Steroids and phthalate metabolite in female fetal rat liver after maternal DEHP exposure

Pregnant Sprague-Dawley rats on a control diet were exposed to di(2-ethylhexyl) phthalate (DEHP) or not. Livers of their female fetuses were analysed with a targeted LC-MS/MS panel of steroids and mono(2-ethylhexyl) phthalate (MEHP), the main metabolite of DEHP.

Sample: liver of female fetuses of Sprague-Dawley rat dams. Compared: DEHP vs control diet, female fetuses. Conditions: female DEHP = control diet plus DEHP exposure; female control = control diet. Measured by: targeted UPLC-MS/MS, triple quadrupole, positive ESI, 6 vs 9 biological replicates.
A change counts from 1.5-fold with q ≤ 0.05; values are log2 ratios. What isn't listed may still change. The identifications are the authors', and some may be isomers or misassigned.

Of 15 compounds compared, 1 was higher and none lower in “female DEHP” than in “female control”.

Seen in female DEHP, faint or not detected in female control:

| Metabolite | Replicates detected |
| --- | --- |
| Mono(2-ethylhexyl) phthalate | 6/6 |

MEHP was detected only in livers from exposed litters, showing that the fetuses were exposed to the phthalate. No steroid in the panel changed beyond the threshold.